# Gallus gallus Uncharacterized protein (LTBP1)

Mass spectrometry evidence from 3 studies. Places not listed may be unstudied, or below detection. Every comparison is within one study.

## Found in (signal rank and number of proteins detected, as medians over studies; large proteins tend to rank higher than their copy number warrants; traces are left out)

chondrogenic micromass culture; rank 1400 of 5900 (1 study)
bursa of Fabricius (Gallus gallus with Reticuloendotheliosis virus); rank 2700 of 5600 (1 study)

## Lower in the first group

day 15 vs day 1 of chondrogenic culture [chondrogenic micromass cultures from chicken embryonic limb bud chondroprogenitor cells]: 2.9-fold (n=3)
day 6 vs day 1 of chondrogenic culture [chondrogenic micromass cultures from chicken embryonic limb bud chondroprogenitor cells]: 2.7-fold (n=3)

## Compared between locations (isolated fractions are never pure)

migrasomes (collagen) vs cell body [Gallus gallus embryo cells]: 2.6-fold higher (n=3)
migrasomes (trypsin) vs cell body [Gallus gallus embryo cells]: 2.3-fold higher (n=2)